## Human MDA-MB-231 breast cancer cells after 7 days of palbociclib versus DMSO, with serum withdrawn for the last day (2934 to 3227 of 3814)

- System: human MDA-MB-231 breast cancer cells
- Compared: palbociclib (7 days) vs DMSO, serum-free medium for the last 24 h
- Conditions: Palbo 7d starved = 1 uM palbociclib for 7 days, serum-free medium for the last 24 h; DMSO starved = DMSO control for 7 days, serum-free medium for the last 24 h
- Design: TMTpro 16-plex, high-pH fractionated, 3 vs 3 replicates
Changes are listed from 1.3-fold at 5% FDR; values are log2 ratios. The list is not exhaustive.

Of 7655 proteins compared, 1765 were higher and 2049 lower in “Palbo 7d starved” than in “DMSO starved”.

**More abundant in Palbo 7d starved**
gene,description,log2_ratio,replicates_agreeing
TUSC3,Dolichyl-diphosphooligosaccharide--protein glycosyltransferase subunit TUSC3,+0.4,3/3
ARHGAP1,Rho GTPase-activating protein 1,+0.4,3/3
ARPC3,Actin-related protein 2/3 complex subunit 3,+0.4,3/3
ALDOA,Fructose-bisphosphate aldolase A,+0.4,3/3
TRIM4,E3 ubiquitin-protein ligase TRIM4,+0.4,3/3
VLDLR,Very low-density lipoprotein receptor,+0.4,3/3
NRBF2,Nuclear receptor-binding factor 2,+0.4,3/3
TLCD3A,TLC domain-containing protein 3A,+0.4,3/3
PLD2,Phospholipase D2,+0.4,3/3
SLC25A46,Mitochondrial outer membrane protein SLC25A46,+0.4,3/3
MYH16,Putative uncharacterized protein MYH16,+0.4,3/3
FAHD1,"Oxaloacetate tautomerase FAHD1, mitochondrial",+0.4,3/3
PIP4K2A,Phosphatidylinositol 5-phosphate 4-kinase type-2 alpha,+0.4,3/3
CAPN2,Calpain-2 catalytic subunit,+0.4,3/3
SLC30A9,"Proton-coupled zinc antiporter SLC30A9, mitochondrial",+0.4,3/3
CAPZA2,F-actin-capping protein subunit alpha-2,+0.4,3/3
CLSTN1,Calsyntenin-1,+0.4,3/3
PHPT1,14 kDa phosphohistidine phosphatase,+0.4,3/3
SLC25A4,ADP/ATP translocase 1,+0.4,3/3
ACOX1,Peroxisomal acyl-coenzyme A oxidase 1,+0.4,3/3
MTCH1,Mitochondrial carrier homolog 1,+0.4,3/3
EIF4G3,Eukaryotic translation initiation factor 4 gamma 3,+0.4,3/3
KTN1,Kinectin,+0.4,3/3
ACO2,"Aconitate hydratase, mitochondrial",+0.4,3/3
DNAJC16,DnaJ homolog subfamily C member 16,+0.4,3/3
ANXA13,Annexin A13,+0.4,3/3
BRWD3,Bromodomain and WD repeat-containing protein 3,+0.4,3/3
NCS1,Neuronal calcium sensor 1,+0.4,3/3
TECPR2,Tectonin beta-propeller repeat-containing protein 2,+0.4,3/3
CTNNA2,Catenin alpha-2,+0.4,3/3
TPP1,Tripeptidyl-peptidase 1,+0.4,3/3
SYVN1,E3 ubiquitin-protein ligase synoviolin,+0.4,3/3
LRPAP1,Alpha-2-macroglobulin receptor-associated protein,+0.4,3/3
RER1,Protein RER1,+0.4,3/3
CUL9,Cullin-9,+0.4,3/3
ARHGEF6,Rho guanine nucleotide exchange factor 6,+0.4,3/3
MRPS6,Small ribosomal subunit protein bS6m,+0.4,3/3
EPG5,Ectopic P granules protein 5 homolog,+0.4,3/3
SUOX,"Sulfite oxidase, mitochondrial",+0.4,3/3
DENND5B,DENN domain-containing protein 5B,+0.4,3/3
XYLT2,Xylosyltransferase 2,+0.4,3/3
SEC16A,Protein transport protein Sec16A,+0.4,3/3
TMEM248,Transmembrane protein 248,+0.4,3/3
MT-ND1,NADH-ubiquinone oxidoreductase chain 1,+0.4,3/3
FMNL3,Formin-like protein 3,+0.4,3/3
RAPH1,Ras-associated and pleckstrin homology domains-containing protein 1,+0.4,3/3
ATP6V1E1,V-type proton ATPase subunit E 1,+0.4,3/3
IL6ST,Interleukin-6 receptor subunit beta,+0.4,3/3
GNAI1,Guanine nucleotide-binding protein G(i) subunit alpha-1,+0.4,3/3
DOCK6,Dedicator of cytokinesis protein 6,+0.4,3/3
AKR7A2,Aflatoxin B1 aldehyde reductase member 2,+0.4,3/3
ACADM,"Medium-chain specific acyl-CoA dehydrogenase, mitochondrial",+0.4,3/3
ATAD3B,ATPase family AAA domain-containing protein 3B,+0.4,3/3
TRAPPC4,Trafficking protein particle complex subunit 4,+0.4,3/3
CAPNS1,Calpain small subunit 1,+0.4,3/3
PLPP2,Phospholipid phosphatase 2,+0.4,3/3
CCDC22,Coiled-coil domain-containing protein 22,+0.4,3/3
DOCK1,Dedicator of cytokinesis protein 1,+0.4,3/3
UBE2D1,Ubiquitin-conjugating enzyme E2 D1,+0.4,3/3
DCTN1,Dynactin subunit 1,+0.4,3/3
DNM1L,Dynamin-1-like protein,+0.4,3/3
PPIF,"Peptidyl-prolyl cis-trans isomerase F, mitochondrial",+0.4,3/3
AFG1L,AFG1-like ATPase,+0.4,3/3
SPNS1,Protein spinster homolog 1,+0.4,3/3
ITGB3,Integrin beta-3,+0.4,3/3
SYTL2,Synaptotagmin-like protein 2,+0.4,3/3
GORASP2,Golgi reassembly-stacking protein 2,+0.4,3/3
DLG1,Disks large homolog 1,+0.4,3/3
SOD1,Superoxide dismutase [Cu-Zn],+0.4,3/3
CASP8,Caspase-8,+0.4,3/3
RAP1B,Ras-related protein Rap-1b,+0.4,3/3
PLAU,Urokinase-type plasminogen activator,+0.4,3/3
DSG2,Desmoglein-2,+0.4,3/3
HYOU1,Hypoxia up-regulated protein 1,+0.4,3/3
ARL1,ADP-ribosylation factor-like protein 1,+0.4,3/3
NAT9,Alpha/beta-tubulin-N-acetyltransferase 9,+0.4,3/3
GPR108,Protein GPR108,+0.4,3/3
RAB30,Ras-related protein Rab-30,+0.4,3/3
SIL1,Nucleotide exchange factor SIL1,+0.4,3/3
ARFGAP3,ADP-ribosylation factor GTPase-activating protein 3,+0.4,3/3
ZDHHC5,Palmitoyltransferase ZDHHC5,+0.4,3/3
PVR,Poliovirus receptor,+0.4,3/3
GIPC1,PDZ domain-containing protein GIPC1,+0.4,3/3
TMEM263,Transmembrane protein 263,+0.4,3/3
GOLGA7,Golgin subfamily A member 7,+0.4,3/3
CHMP3,Charged multivesicular body protein 3,+0.4,3/3
TTC39C,Tetratricopeptide repeat protein 39C,+0.4,3/3
CFH,Complement factor H,+0.4,3/3
PEX2,Peroxisome biogenesis factor 2,+0.4,3/3
PTPRF,Receptor-type tyrosine-protein phosphatase F,+0.4,3/3
ALDH5A1,"Succinate-semialdehyde dehydrogenase, mitochondrial",+0.4,3/3
ELMO2,Engulfment and cell motility protein 2,+0.4,3/3
DST,Dystonin,+0.4,3/3
LZTFL1,Leucine zipper transcription factor-like protein 1,+0.4,3/3
ALDH9A1,4-trimethylaminobutyraldehyde dehydrogenase,+0.4,3/3
TANC2,Protein TANC2,+0.4,3/3
GOT2,"Aspartate aminotransferase, mitochondrial",+0.4,3/3
RBCK1,RanBP-type and C3HC4-type zinc finger-containing protein 1,+0.4,3/3
NOL3,Nucleolar protein 3,+0.4,3/3
SGPL1,Sphingosine-1-phosphate lyase 1,+0.4,3/3
ABHD10,"Palmitoyl-protein thioesterase ABHD10, mitochondrial",+0.4,3/3
GPI,Glucose-6-phosphate isomerase,+0.4,3/3
FUCA2,Plasma alpha-L-fucosidase,+0.4,3/3
PACS1,Phosphofurin acidic cluster sorting protein 1,+0.4,3/3
CAPZB,F-actin-capping protein subunit beta,+0.4,3/3
GTPBP6,Putative GTP-binding protein 6,+0.4,3/3
WDR11,WD repeat-containing protein 11,+0.4,3/3
EIF2S3,Eukaryotic translation initiation factor 2 subunit 3,+0.4,3/3
TXN,Thioredoxin,+0.4,3/3
MRPS12,Small ribosomal subunit protein uS12m,+0.4,3/3
DNAJC25,DnaJ homolog subfamily C member 25,+0.4,3/3
HDAC3,Histone deacetylase 3,+0.4,3/3
VPS8,Vacuolar protein sorting-associated protein 8 homolog,+0.4,3/3
ANKFY1,Rabankyrin-5,+0.4,3/3
NDUFB10,NADH dehydrogenase [ubiquinone] 1 beta subcomplex subunit 10,+0.4,3/3
SERPINB9,Serpin B9,+0.4,3/3
GDPD1,Lysophospholipase D GDPD1,+0.4,3/3
PTGES2,Prostaglandin E synthase 2,+0.4,3/3
CD274,Programmed cell death 1 ligand 1,+0.4,3/3
RABGAP1L,Rab GTPase-activating protein 1-like,+0.4,3/3
RAP2B,Ras-related protein Rap-2b,+0.4,3/3
PTER,N-acetyltaurine hydrolase,+0.4,3/3
PTRH2,"Peptidyl-tRNA hydrolase 2, mitochondrial",+0.4,3/3
BCS1L,Mitochondrial chaperone BCS1,+0.4,3/3
ATP2A2,Sarcoplasmic/endoplasmic reticulum calcium ATPase 2,+0.4,3/3
PLCG2,"1-phosphatidylinositol 4,5-bisphosphate phosphodiesterase gamma-2",+0.4,3/3
FLAD1,FAD synthase,+0.4,3/3
TRAPPC6B,Trafficking protein particle complex subunit 6B,+0.4,3/3
KCTD12,BTB/POZ domain-containing protein KCTD12,+0.4,3/3
TSPAN9,Tetraspanin-9,+0.4,3/3
GNAQ,Guanine nucleotide-binding protein G(q) subunit alpha,+0.4,3/3
RAB2A,Ras-related protein Rab-2A,+0.4,3/3
BOK,Bcl-2-related ovarian killer protein,+0.4,3/3
SUMF1,Formylglycine-generating enzyme,+0.4,3/3
NTAN1,Protein N-terminal asparagine amidohydrolase,+0.4,3/3
MAP4K5,Mitogen-activated protein kinase kinase kinase kinase 5,+0.4,3/3
ALDH3B1,Aldehyde dehydrogenase family 3 member B1,+0.4,3/3
TIMM8A,Mitochondrial import inner membrane translocase subunit Tim8 A,+0.4,3/3
MACF1,"Microtubule-actin cross-linking factor 1, isoforms 1/2/3/4/5",+0.4,3/3
CCDC127,Coiled-coil domain-containing protein 127,+0.4,3/3
HK2,Hexokinase-2,+0.4,3/3
NAPEPLD,N-acyl-phosphatidylethanolamine-hydrolyzing phospholipase D,+0.4,3/3
MBNL2,Muscleblind-like protein 2,+0.4,3/3
AKT1S1,Proline-rich AKT1 substrate 1,+0.4,3/3
KIAA0513,Uncharacterized protein KIAA0513,+0.4,3/3
CCNDBP1,Cyclin-D1-binding protein 1,+0.4,3/3
MAPK9,Mitogen-activated protein kinase 9,+0.4,3/3

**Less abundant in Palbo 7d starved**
symbol,name,log2_ratio,replicates_agreeing
MAEA,E3 ubiquitin-protein transferase MAEA,-0.6,3/3
RBM5,RNA-binding protein 5,-0.6,3/3
NIP7,60S ribosome subunit biogenesis protein NIP7 homolog,-0.6,3/3
SPA17,Sperm surface protein Sp17,-0.6,3/3
POLRMT,"DNA-directed RNA polymerase, mitochondrial",-0.6,3/3
SLC1A5,Neutral amino acid transporter B(0),-0.6,3/3
CCP110,Centriolar coiled-coil protein of 110 kDa,-0.6,3/3
ZNF280C,Zinc finger protein 280C,-0.6,3/3
ETS1,Protein C-ets-1,-0.6,3/3
PATL1,Protein PAT1 homolog 1,-0.6,3/3
NONO,Non-POU domain-containing octamer-binding protein,-0.6,3/3
PABIR2,PABIR family member 2,-0.6,3/3
CCNC,Cyclin-C,-0.6,3/3
SRPK1,SRSF protein kinase 1,-0.6,3/3
CPSF6,Cleavage and polyadenylation specificity factor subunit 6,-0.6,3/3
USP7,Ubiquitin carboxyl-terminal hydrolase 7,-0.6,3/3
CCAR1,Cell division cycle and apoptosis regulator protein 1,-0.6,3/3
SMARCA1,SWI/SNF-related matrix-associated actin-dependent regulator of chromatin subfamily A member 1,-0.6,3/3
PPID,Peptidyl-prolyl cis-trans isomerase D,-0.6,3/3
CACYBP,Calcyclin-binding protein,-0.6,3/3
RSL24D1,Probable ribosome biogenesis protein RLP24,-0.6,3/3
PSMG2,Proteasome assembly chaperone 2,-0.6,3/3
DIS3L,DIS3-like exonuclease 1,-0.6,3/3
SRSF11,Serine/arginine-rich splicing factor 11,-0.6,3/3
ZNHIT1,Zinc finger HIT domain-containing protein 1,-0.6,3/3
STRBP,Spermatid perinuclear RNA-binding protein,-0.6,3/3
ITGA6,Integrin alpha-6,-0.6,3/3
RPUSD4,"Pseudouridylate synthase RPUSD4, mitochondrial",-0.6,3/3
KHDRBS1,"KH domain-containing, RNA-binding, signal transduction-associated protein 1",-0.6,3/3
RCSD1,CapZ-interacting protein,-0.6,3/3
CT47A1,Cancer/testis antigen 47A,-0.6,3/3
IWS1,Protein IWS1 homolog,-0.6,3/3
PRPS2,Ribose-phosphate pyrophosphokinase 2,-0.6,3/3
CDC123,Translation initiation factor eIF2 assembly protein,-0.6,3/3
CASP2,Caspase-2,-0.6,3/3
PPIL2,RING-type E3 ubiquitin-protein ligase PPIL2,-0.6,3/3
ASH1L,Histone-lysine N-methyltransferase ASH1L,-0.6,3/3
PRR12,Proline-rich protein 12,-0.5,3/3
C19orf47,Uncharacterized protein C19orf47,-0.5,3/3
CEP152,Centrosomal protein of 152 kDa,-0.5,3/3
HMBS,Porphobilinogen deaminase,-0.5,3/3
ENO3,Beta-enolase,-0.5,3/3
MED31,Mediator of RNA polymerase II transcription subunit 31,-0.5,3/3
TLE1,Transducin-like enhancer protein 1,-0.5,3/3
TOPORS,E3 ubiquitin-protein ligase Topors,-0.5,3/3
TRA2A,Transformer-2 protein homolog alpha,-0.5,3/3
RPP30,Ribonuclease P protein subunit p30,-0.5,3/3
SNRPB,Small nuclear ribonucleoprotein-associated proteins B and B',-0.5,3/3
GTF3C2,General transcription factor 3C polypeptide 2,-0.5,3/3
RMI1,RecQ-mediated genome instability protein 1,-0.5,3/3
ABCF2,ATP-binding cassette sub-family F member 2,-0.5,3/3
SNU13,NHP2-like protein 1,-0.5,3/3
HGH1,Protein HGH1 homolog,-0.5,3/3
NLRP1,"NACHT, LRR and PYD domains-containing protein 1",-0.5,3/3
GSE1,Genetic suppressor element 1,-0.5,3/3
SH3RF3,E3 ubiquitin-protein ligase SH3RF3,-0.5,3/3
RUSC2,AP-4 complex accessory subunit RUSC2,-0.5,3/3
ELK1,ETS domain-containing protein Elk-1,-0.5,3/3
USP42,Ubiquitin carboxyl-terminal hydrolase 42,-0.5,3/3
MIEF1,Mitochondrial ribosome and complex I assembly factor AltMIEF1,-0.5,3/3
CCNT1,Cyclin-T1,-0.5,3/3
ARHGAP28,Rho GTPase-activating protein 28,-0.5,3/3
FAM98B,Protein FAM98B,-0.5,3/3
KHSRP,Far upstream element-binding protein 2,-0.5,3/3
SNRPD2,Small nuclear ribonucleoprotein Sm D2,-0.5,3/3
ELF2,ETS-related transcription factor Elf-2,-0.5,3/3
TTC27,Tetratricopeptide repeat protein 27,-0.5,3/3
HSPA2,Heat shock-related 70 kDa protein 2,-0.5,3/3
SERPINB8,Serpin B8,-0.5,3/3
BTBD8,BTB/POZ domain-containing protein 8,-0.5,3/3
DBR1,Lariat debranching enzyme,-0.5,3/3
PWP1,Periodic tryptophan protein 1 homolog,-0.5,3/3
CLK3,Dual specificity protein kinase CLK3,-0.5,3/3
MED15,Mediator of RNA polymerase II transcription subunit 15,-0.5,3/3
PCBP2,Poly(rC)-binding protein 2,-0.5,3/3
RBM23,Probable RNA-binding protein 23,-0.5,3/3
ERCC1,DNA excision repair protein ERCC-1,-0.5,3/3
EDC3,Enhancer of mRNA-decapping protein 3,-0.5,3/3
GEMIN4,Gem-associated protein 4,-0.5,3/3
TINF2,TERF1-interacting nuclear factor 2,-0.5,3/3
CSDE1,Cold shock domain-containing protein E1,-0.5,3/3
BRMS1L,Breast cancer metastasis-suppressor 1-like protein,-0.5,3/3
RPL26L1,Ribosomal protein uL24-like,-0.5,3/3
ANKRD40,Ankyrin repeat domain-containing protein 40,-0.5,3/3
CNST,Consortin,-0.5,3/3
UBE2D3,Ubiquitin-conjugating enzyme E2 D3,-0.5,3/3
ENY2,Transcription and mRNA export factor ENY2,-0.5,3/3
TAF6,Transcription initiation factor TFIID subunit 6,-0.5,3/3
ZRANB2,Zinc finger Ran-binding domain-containing protein 2,-0.5,3/3
ZNF638,Zinc finger protein 638,-0.5,3/3
WDR33,pre-mRNA 3' end processing protein WDR33,-0.5,3/3
LIX1L,LIX1-like protein,-0.5,3/3
MITD1,MIT domain-containing protein 1,-0.5,3/3
CDCA2,Cell division cycle-associated protein 2,-0.5,3/3
ANKRD39,Ankyrin repeat domain-containing protein 39,-0.5,3/3
SRRM1,Serine/arginine repetitive matrix protein 1,-0.5,3/3
KMT2D,Histone-lysine N-methyltransferase 2D,-0.5,3/3
PYGO2,Pygopus homolog 2,-0.5,3/3
U2AF2,Splicing factor U2AF 65 kDa subunit,-0.5,3/3
SNRPD1,Small nuclear ribonucleoprotein Sm D1,-0.5,3/3
DDX3X,ATP-dependent RNA helicase DDX3X,-0.5,3/3
DDX59,Probable ATP-dependent RNA helicase DDX59,-0.5,3/3
NOP58,Nucleolar protein 58,-0.5,3/3
EXOSC4,Exosome complex component RRP41,-0.5,3/3
MTHFD1L,"Monofunctional C1-tetrahydrofolate synthase, mitochondrial",-0.5,3/3
PARN,Poly(A)-specific ribonuclease PARN,-0.5,3/3
COX18,"Cytochrome c oxidase assembly protein COX18, mitochondrial",-0.5,3/3
PUS7L,Pseudouridylate synthase PUS7L,-0.5,3/3
CHST14,Carbohydrate sulfotransferase 14,-0.5,3/3
CDYL,Chromodomain Y-like protein,-0.5,3/3
ERI1,3'-5' exoribonuclease 1,-0.5,3/3
TRIM33,E3 ubiquitin-protein ligase TRIM33,-0.5,3/3
SPAG1,Sperm-associated antigen 1,-0.5,3/3
GORAB,RAB6-interacting golgin,-0.5,3/3
RPS7,Small ribosomal subunit protein eS7,-0.5,3/3
RPP14,Ribonuclease P protein subunit p14,-0.5,3/3
KDM8,Bifunctional peptidase and arginyl-hydroxylase JMJD5,-0.5,3/3
APOBEC3C,DNA dC->dU-editing enzyme APOBEC-3C,-0.5,3/3
DAZAP1,DAZ-associated protein 1,-0.5,3/3
NOC2L,Nucleolar complex protein 2 homolog,-0.5,3/3
KLHL18,Kelch-like protein 18,-0.5,3/3
C5orf22,UPF0489 protein C5orf22,-0.5,3/3
ADAT1,tRNA-specific adenosine deaminase 1,-0.5,3/3
POLR2B,DNA-directed RNA polymerase II subunit RPB2,-0.5,3/3
KDM5A,Lysine-specific demethylase 5A,-0.5,3/3
RNF114,E3 ubiquitin-protein ligase RNF114,-0.5,3/3
HMGCS1,"Hydroxymethylglutaryl-CoA synthase, cytoplasmic",-0.5,3/3
HMGN1,Non-histone chromosomal protein HMG-14,-0.5,3/3
CSTF1,Cleavage stimulation factor subunit 1,-0.5,3/3
CHTOP,Chromatin target of PRMT1 protein,-0.5,3/3
TRIM24,Transcription intermediary factor 1-alpha,-0.5,3/3
UBA2,SUMO-activating enzyme subunit 2,-0.5,3/3
ABRAXAS1,BRCA1-A complex subunit Abraxas 1,-0.5,3/3
WWTR1,WW domain-containing transcription regulator protein 1,-0.5,3/3
NFIA,Nuclear factor 1 A-type,-0.5,3/3
ILF3,Interleukin enhancer-binding factor 3,-0.5,3/3
ATL2,Atlastin-2,-0.5,3/3
SPINDOC,Spindlin interactor and repressor of chromatin-binding protein,-0.5,3/3
FTO,Alpha-ketoglutarate-dependent dioxygenase FTO,-0.5,3/3
MED29,Mediator of RNA polymerase II transcription subunit 29,-0.5,3/3
TFDP1,Transcription factor Dp-1,-0.5,3/3
HPRT1,Hypoxanthine-guanine phosphoribosyltransferase,-0.5,3/3
TDRD3,Tudor domain-containing protein 3,-0.5,3/3
SMN1,Survival motor neuron protein,-0.5,3/3
MLH1,DNA mismatch repair protein Mlh1,-0.5,3/3
VRK3,Serine/threonine-protein kinase VRK3,-0.5,3/3
SENP6,Sentrin-specific protease 6,-0.5,3/3